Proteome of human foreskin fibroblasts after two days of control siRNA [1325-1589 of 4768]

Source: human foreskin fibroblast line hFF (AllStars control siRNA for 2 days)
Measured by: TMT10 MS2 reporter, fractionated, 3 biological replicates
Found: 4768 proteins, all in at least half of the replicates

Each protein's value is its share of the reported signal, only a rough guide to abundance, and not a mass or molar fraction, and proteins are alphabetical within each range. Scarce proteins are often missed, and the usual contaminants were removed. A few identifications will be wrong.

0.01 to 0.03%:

| Symbol | Protein id | Name |
| --- | --- | --- |
| AAK1 | Q6ZSR9 | Uncharacterized protein FLJ45252 |
| ABCD3 | P28288 | ATP-binding cassette sub-family D member 3 |
| ACADM | P11310 | Medium-chain specific acyl-CoA dehydrogenase, mitochondrial |
| ACTL6A | O96019 | Actin-like protein 6A |
| ADAM10 | O14672 | Disintegrin and metalloproteinase domain-containing protein 10 |
| ADD1 | P35611 | Alpha-adducin |
| AK5 | Q9Y6K8 | Adenylate kinase isoenzyme 5 |
| AKR7A2 | O43488 | Aflatoxin B1 aldehyde reductase member 2 |
| ALDH4A1 | P30038 | Delta-1-pyrroline-5-carboxylate dehydrogenase, mitochondrial |
| ANKLE2 | Q86XL3 | Ankyrin repeat and LEM domain-containing protein 2 |
| ANP32B | Q92688 | Acidic leucine-rich nuclear phosphoprotein 32 family member B |
| AP1S1 | P61966 | AP-1 complex subunit sigma-1A |
| APLP2 | Q06481 | Amyloid beta precursor like protein 2 |
| APOE | P02649 | Apolipoprotein E |
| ARFGAP2 | Q8N6H7 | ADP-ribosylation factor GTPase-activating protein 2 |
| ARHGEF1 | Q92888 | Rho guanine nucleotide exchange factor 1 |
| ARHGEF2 | Q92974 | Rho guanine nucleotide exchange factor 2 |
| ARHGEF7 | Q14155 | Rho guanine nucleotide exchange factor 7 |
| ARL6IP5 | O75915 | PRA1 family protein 3 |
| ARL8B | Q9NVJ2 | ADP-ribosylation factor-like protein 8B |
| ARMC9 | Q7Z3E5 | LisH domain-containing protein ARMC9 |
| ASL | P04424 | Argininosuccinate lyase |
| ASS1 | P00966 | Argininosuccinate synthase |
| ATOX1 | O00244 | Copper transport protein ATOX1 |
| ATP13A1 | Q9HD20 | Endoplasmic reticulum transmembrane helix translocase |
| ATP5F1D | P30049 | ATP synthase F(1) complex subunit delta, mitochondrial |
| ATP5IF1 | Q9UII2 | ATPase inhibitor, mitochondrial |
| ATXN2 | Q99700 | Ataxin-2 |
| B4DLN1 | B4DLN1 | Mitochondrial dicarboxylate carrier |
| BAZ1B | Q9UIG0 | Tyrosine-protein kinase BAZ1B |
| BPNT1 | O95861 | 3'(2'),5'-bisphosphate nucleotidase 1 |
| CBR3 | O75828 | Carbonyl reductase [NADPH] 3 |
| CCDC124 | Q96CT7 | Coiled-coil domain-containing protein 124 |
| CCN2 | P29279 | CCN family member 2 |
| CDH2 | P19022 | Cadherin-2 |
| CELF1 | Q92879 | CUGBP Elav-like family member 1 |
| CEMIP | Q8WUJ3 | Cell migration-inducing and hyaluronan-binding protein |
| CHERP | Q8IWX8 | Calcium homeostasis endoplasmic reticulum protein |
| CHORDC1 | Q9UHD1 | Cysteine and histidine-rich domain-containing protein 1 |
| CLIP2 | Q9UDT6 | CAP-Gly domain-containing linker protein 2 |
| CLTA | P09496 | Clathrin light chain A |
| CNPY3 | Q9BT09 | Protein canopy homolog 3 |
| COPS6 | Q7L5N1 | COP9 signalosome complex subunit 6 |
| CPD | O75976 | Carboxypeptidase D |
| CPPED1 | Q9BRF8 | Serine/threonine-protein phosphatase CPPED1 |
| CRABP2 | P29373 | Cellular retinoic acid-binding protein 2 |
| CRK | P46108 | Adapter molecule crk |
| CRYAB | P02511 | Alpha-crystallin B chain |
| CTHRC1 | Q96CG8 | Collagen triple helix repeat-containing protein 1 |
| CTSC | P53634 | Dipeptidyl peptidase 1 |
| CTSL | P07711 | Procathepsin L |
| CUL2 | Q13617 | Cullin-2 |
| CUL4A | Q13619 | Cullin-4A |
| CXCL12 | P48061 | Stromal cell-derived factor 1 |
| DCK | P27707 | Deoxycytidine kinase |
| DCTN4 | Q9UJW0 | Dynactin subunit 4 |
| DDX54 | Q8TDD1 | ATP-dependent RNA helicase DDX54 |
| DENR | O43583 | Density-regulated protein |
| DKC1 | O60832 | H/ACA ribonucleoprotein complex subunit DKC1 |
| DLAT | P10515 | Dihydrolipoyllysine-residue acetyltransferase component of pyruvate dehydrogenase complex, mitochondrial |
| DNAJB1 | P25685 | DnaJ homolog subfamily B member 1 |
| DNAJC7 | Q99615 | DnaJ homolog subfamily C member 7 |
| DNAJC9 | Q8WXX5 | DnaJ homolog subfamily C member 9 |
| DNMBP | Q6XZF7 | Dynamin-binding protein |
| DOCK10 | Q96BY6 | Dedicator of cytokinesis protein 10 |
| DUSP3 | P51452 | Dual specificity protein phosphatase 3 |
| DYNC1LI2 | O43237 | Cytoplasmic dynein 1 light intermediate chain 2 |
| DYNLRB1/DYNLRB2 | Q9NP97 | Dynein light chain roadblock-type 1 |
| EBNA1BP2 | Q99848 | Probable rRNA-processing protein EBP2 |
| ECE1 | P42892 | Endothelin-converting enzyme 1 |
| ECM1 | Q16610 | Extracellular matrix protein 1 |
| EFL1 | Q7Z2Z2 | Elongation factor-like GTPase 1 |
| EIF3F | O00303 | Eukaryotic translation initiation factor 3 subunit F |
| EIF3J | O75822 | Eukaryotic translation initiation factor 3 subunit J |
| ELMO2 | Q96JJ3 | Engulfment and cell motility protein 2 |
| ELOB | Q15370 | Elongin-B |
| EMC2 | Q15006 | ER membrane protein complex subunit 2 |
| EPHX1 | P07099 | Epoxide hydrolase 1 |
| ERAP1 | Q9NZ08 | Endoplasmic reticulum aminopeptidase 1 |
| EWSR1 | Q01844 | RNA-binding protein EWS |
| EXOC3 | O60645 | Exocyst complex component 3 |
| EXOC4 | Q96A65 | Exocyst complex component 4 |
| FAF2 | Q96CS3 | FAS-associated factor 2 |
| FAM98A | Q8NCA5 | Protein FAM98A |
| FARP1 | Q9Y4F1 | FERM, ARHGEF and pleckstrin domain-containing protein 1 |
| FBLIM1 | Q8WUP2 | Filamin-binding LIM protein 1 |
| FHIP2A | Q5W0V3 | FHF complex subunit HOOK interacting protein 2A |
| FHOD1 | Q9Y613 | FH1/FH2 domain-containing protein 1 |
| FKBP1A | P62942 | Peptidyl-prolyl cis-trans isomerase FKBP1A |
| FNDC3B | Q53EP0 | Fibronectin type III domain-containing protein 3B |
| FTL | P02792 | Ferritin light chain |
| GAK | O14976 | Cyclin-G-associated kinase |
| GALK1 | P51570 | Galactokinase |
| GBA1 | P04062 | Lysosomal acid glucosylceramidase |
| GEMIN5 | Q8TEQ6 | Gem-associated protein 5 |
| GFUS | Q13630 | GDP-L-fucose synthase |
| GLB1 | P16278 | Beta-galactosidase |
| GM2A | P17900 | Ganglioside GM2 activator |
| GMFB | P60983 | Glia maturation factor beta |
| GNL3 | Q9BVP2 | Guanine nucleotide-binding protein-like 3 |
| GRB2 | P62993 | Growth factor receptor-bound protein 2 |
| GRHPR | Q9UBQ7 | Glyoxylate reductase/hydroxypyruvate reductase |
| GRSF1 | Q12849 | G-rich sequence factor 1 |
| GSTM2 | P28161 | Glutathione S-transferase Mu 2 |
| GTPBP4 | Q9BZE4 | GTP-binding protein 4 |
| GYG1 | P46976 | Glycogenin-1 |
| H1-0 | P07305 | Histone H1.0 |
| HECTD1 | Q9ULT8 | E3 ubiquitin-protein ligase HECTD1 |
| HMGA1 | P17096 | High mobility group protein HMG-I/HMG-Y |
| HMGB3 | O15347 | High mobility group protein B3 |
| HMGN1 | P05114 | Non-histone chromosomal protein HMG-14 |
| HMOX2 | P30519 | Heme oxygenase 2 |
| HPCAL1/HPCA | P37235 | Hippocalcin-like protein 1 |
| HPRT1 | P00492 | Hypoxanthine-guanine phosphoribosyltransferase |
| HTRA1 | Q92743 | Serine protease HTRA1 |
| IGFBP5 | P24593 | Insulin-like growth factor-binding protein 5 |
| IK | Q13123 | Protein Red |
| ITPA | Q9BY32 | Inosine triphosphate pyrophosphatase |
| JUP | P14923 | Junction plakoglobin |
| KDSR | Q06136 | 3-ketodihydrosphingosine reductase |
| KIF2A | O00139 | Kinesin-like protein KIF2A |
| KIFBP | Q96EK5 | KIF-binding protein |
| KPNA1 | P52294 | Importin subunit alpha-5 |
| KYAT3 | Q6YP21 | Kynurenine--oxoglutarate transaminase 3 |
| LANCL1 | O43813 | Glutathione S-transferase LANCL1 |
| LPXN | O60711 | Leupaxin |
| LRRC40 | Q9H9A6 | Leucine-rich repeat-containing protein 40 |
| MAN2A1 | Q16706 | Alpha-mannosidase 2 |
| MAP4K4 | O95819 | Mitogen-activated protein kinase kinase kinase kinase 4 |
| MAP7D1 | Q3KQU3 | MAP7 domain-containing protein 1 |
| MAPK14 | Q16539 | Mitogen-activated protein kinase 14 |
| MAPKAPK2 | P49137 | MAP kinase-activated protein kinase 2 |
| MAPRE2 | Q15555 | Microtubule-associated protein RP/EB family member 2 |
| ME2 | P23368 | NAD-dependent malic enzyme, mitochondrial |
| MGST3 | O14880 | Glutathione S-transferase 3, mitochondrial |
| MRTO4 | Q9UKD2 | mRNA turnover protein 4 homolog |
| MSH2 | P43246 | DNA mismatch repair protein Msh2 |
| MSH6 | P52701 | DNA mismatch repair protein Msh6 |
| MTA2 | O94776 | Metastasis-associated protein MTA2 |
| MXRA7 | P84157 | Matrix-remodeling-associated protein 7 |
| MYG1 | Q9HB07 | MYG1 exonuclease |
| NACA | Q13765 | Nascent polypeptide-associated complex subunit alpha |
| NAP1L1 | P55209 | Nucleosome assembly protein 1-like 1 |
| NDUFA9 | Q16795 | NADH dehydrogenase [ubiquinone] 1 alpha subcomplex subunit 9, mitochondrial |
| NDUFAF2 | Q8N183 | NADH dehydrogenase [ubiquinone] 1 alpha subcomplex assembly factor 2 |
| NDUFS3 | O75489 | NADH dehydrogenase [ubiquinone] iron-sulfur protein 3, mitochondrial |
| NEK7 | Q8TDX7 | Serine/threonine-protein kinase Nek7 |
| NID2 | Q14112 | Nidogen-2 |
| NIT2 | Q9NQR4 | Omega-amidase NIT2 |
| NMT1 | P30419 | Glycylpeptide N-tetradecanoyltransferase 1 |
| NPC2 | P61916 | NPC intracellular cholesterol transporter 2 |
| NUDCD1 | Q96RS6 | NudC domain-containing protein 1 |
| NUDT5 | Q9UKK9 | ADP-sugar pyrophosphatase |
| NUP133 | Q8WUM0 | Nuclear pore complex protein Nup133 |
| NUP160 | Q12769 | Nuclear pore complex protein Nup160 |
| NUP88 | Q99567 | Nuclear pore complex protein Nup88 |
| OGT | O15294 | UDP-N-acetylglucosamine--peptide N-acetylglucosaminyltransferase 110 kDa subunit |
| OTUB1 | Q96FW1 | Ubiquitin thioesterase OTUB1 |
| PCYT1A | P49585 | Choline-phosphate cytidylyltransferase A |
| PDIA5 | Q14554 | Protein disulfide-isomerase A5 |
| PDS5B | Q9NTI5 | Sister chromatid cohesion protein PDS5 homolog B |
| PDXDC1 | Q6P996 | Pyridoxal-dependent decarboxylase domain-containing protein 1 |
| PFDN5 | Q99471 | Prefoldin subunit 5 |
| PFDN6 | O15212 | Prefoldin subunit 6 |
| PHPT1 | Q9NRX4 | 14 kDa phosphohistidine phosphatase |
| PIN1 | Q13526 | Peptidyl-prolyl cis-trans isomerase NIMA-interacting 1 |
| PLGRKT | Q9HBL7 | Plasminogen receptor (KT) |
| PNN | Q9H307 | Pinin |
| POGLUT3 | Q7Z4H8 | Protein O-glucosyltransferase 3 |
| PPA2 | Q9H2U2 | Inorganic pyrophosphatase 2, mitochondrial |
| PPP1CA | P62136 | Serine/threonine-protein phosphatase PP1-alpha catalytic subunit |
| PPP3CA | Q08209 | Protein phosphatase 3 catalytic subunit alpha |
| PRRC2A | P48634 | Protein PRRC2A |
| PSAP | P07602 | Prosaposin |
| PSMB3 | P49720 | Proteasome subunit beta type-3 |
| PSMB4 | P28070 | Proteasome subunit beta type-4 |
| PSMB5 | P28074 | Proteasome subunit beta type-5 |
| PSMB6 | P28072 | Proteasome subunit beta type-6 |
| PSME3 | P61289 | Proteasome activator complex subunit 3 |
| PSPC1 | Q8WXF1 | Paraspeckle component 1 |
| PTPN1 | P18031 | Tyrosine-protein phosphatase non-receptor type 1 |
| RAB1B/RAB1C | Q9H0U4 | Ras-related protein Rab-1B |
| RAB23 | Q9ULC3 | Ras-related protein Rab-23 |
| RAB34 | Q9BZG1 | Ras-related protein Rab-34 |
| RAE1 | P78406 | mRNA export factor RAE1 |
| RBM14 | Q96PK6 | RNA-binding protein 14 |
| RBM8A | Q9Y5S9 | RNA-binding protein 8A |
| RBMS1 | P29558 | RNA-binding motif, single-stranded-interacting protein 1 |
| RECK | O95980 | Reversion-inducing cysteine-rich protein with Kazal motifs |
| RFC2 | P35250 | Replication factor C subunit 2 |
| RIC8A | Q9NPQ8 | Chaperone Ric-8A |
| RNF213 | Q63HN8 | E3 ubiquitin-protein ligase RNF213 |
| RPL36 | Q9Y3U8 | Large ribosomal subunit protein eL36 |
| RPL37 | P61927 | Large ribosomal subunit protein eL37 |
| RPL38 | P63173 | Large ribosomal subunit protein eL38 |
| RPS28 | P62857 | Small ribosomal subunit protein eS28 |
| RPS29 | P62273 | Small ribosomal subunit protein uS14 |
| RPS4Y1 | P22090 | Small ribosomal subunit protein eS4, Y isoform 1 |
| RRAGC/RRAGD | Q9HB90 | Ras-related GTP-binding protein C |
| RTCA | O00442 | RNA 3'-terminal phosphate cyclase |
| S100A6 | P06703 | Protein S100-A6 |
| SCYL1 | Q96KG9 | N-terminal kinase-like protein |
| SDF4 | Q9BRK5 | 45 kDa calcium-binding protein |
| SEC61B | P60468 | Protein transport protein Sec61 subunit beta |
| SFXN3 | Q9BWM7 | Sideroflexin-3 |
| SGTA | O43765 | Small glutamine-rich tetratricopeptide repeat-containing protein alpha |
| SLC1A5 | Q15758 | Neutral amino acid transporter B(0) |
| SLC25A22 | Q9H936 | Mitochondrial glutamate carrier 1 |
| SLC38A2 | Q96QD8 | Sodium-coupled neutral amino acid symporter 2 |
| SLFN5 | Q08AF3 | Schlafen family member 5 |
| SMARCC2 | Q8TAQ2 | SWI/SNF complex subunit SMARCC2 |
| SMU1 | Q2TAY7 | WD40 repeat-containing protein SMU1 |
| SNAP23 | O00161 | Synaptosomal-associated protein 23 |
| SNU13 | P55769 | NHP2-like protein 1 |
| SNW1 | Q13573 | SNW domain-containing protein 1 |
| SNX12 | Q9UMY4 | Sorting nexin-12 |
| SPTLC1 | O15269 | Serine palmitoyltransferase 1 |
| SQSTM1 | Q13501 | Sequestosome-1 |
| SRP19 | P09132 | Signal recognition particle 19 kDa protein |
| SRP9 | P49458 | Signal recognition particle 9 kDa protein |
| SRSF6 | Q13247 | Serine/arginine-rich splicing factor 6 |
| SSR4 | P51571 | Translocon-associated protein subunit delta |
| STOM | P27105 | Stomatin |
| STOML2 | Q9UJZ1 | Stomatin-like protein 2, mitochondrial |
| STT3B | Q8TCJ2 | Dolichyl-diphosphooligosaccharide--protein glycosyltransferase subunit STT3B |
| SUCLG1 | P53597 | Succinate--CoA ligase [ADP/GDP-forming] subunit alpha, mitochondrial |
| SUN2 | Q9UH99 | SUN domain-containing protein 2 |
| SVIL | O95425 | Supervillin |
| TBCA | O75347 | Tubulin-specific chaperone A |
| TBCB | Q99426 | Tubulin-folding cofactor B |
| TBCD | Q9BTW9 | Tubulin-specific chaperone D |
| TBCE | Q15813 | Tubulin-specific chaperone E |
| TBL2 | Q9Y4P3 | Transducin beta-like protein 2 |
| TCOF1 | Q13428 | Treacle protein |
| THUMPD1 | Q9NXG2 | THUMP domain-containing protein 1 |
| TJP2 | Q9UDY2 | Tight junction protein 2 |
| TNS3 | Q68CZ2 | Tensin-3 |
| TOMM34 | Q15785 | Mitochondrial import receptor subunit TOM34 |
| TOMM40 | O96008 | Mitochondrial import receptor subunit TOM40 homolog |
| TOR1A | O14656 | Torsin-1A |
| TSNAX | Q99598 | Translin-associated protein X |
| TSR1 | Q2NL82 | Pre-rRNA-processing protein TSR1 homolog |
| TUBB2A | Q13885 | Tubulin beta-2A chain |
| TWF2 | Q6IBS0 | Twinfilin-2 |
| TXNDC12 | O95881 | Thioredoxin domain-containing protein 12 |
| TXNDC17 | Q9BRA2 | Thioredoxin domain-containing protein 17 |
| UBA5 | Q9GZZ9 | Ubiquitin-like modifier-activating enzyme 5 |
| UBE2M | P61081 | NEDD8-conjugating enzyme Ubc12 |
| UBE2O | Q9C0C9 | (E3-independent) E2 ubiquitin-conjugating enzyme |
| UBL5 | Q9BZL1 | Ubiquitin-like protein 5 |
| UBQLN1 | Q9UMX0 | Ubiquilin-1 |
| UMPS | P11172 | Uridine 5'-monophosphate synthase |
| UQCRB | P14927 | Cytochrome b-c1 complex subunit 7 |
| UQCRFS1/UQCRFS1P1 | P47985 | Cytochrome b-c1 complex subunit Rieske, mitochondrial |
| UROD | P06132 | Uroporphyrinogen decarboxylase |
| USP10 | Q14694 | Ubiquitin carboxyl-terminal hydrolase 10 |
| VASP | P50552 | Vasodilator-stimulated phosphoprotein |
| VPS18 | Q9P253 | Vacuolar protein sorting-associated protein 18 homolog |
| WASHC4 | Q2M389 | WASH complex subunit 4 |
| WDR87 | Q6ZQQ6 | WD repeat-containing protein 87 |
| XPO5 | Q9HAV4 | Exportin-5 |
| XPOT | O43592 | Exportin-T |
| YLPM1 | P49750 | YLP motif-containing protein 1 |
| ZC3H15 | Q8WU90 | Zinc finger CCCH domain-containing protein 15 |
| ZC3HAV1 | Q7Z2W4 | Zinc finger CCCH-type antiviral protein 1 |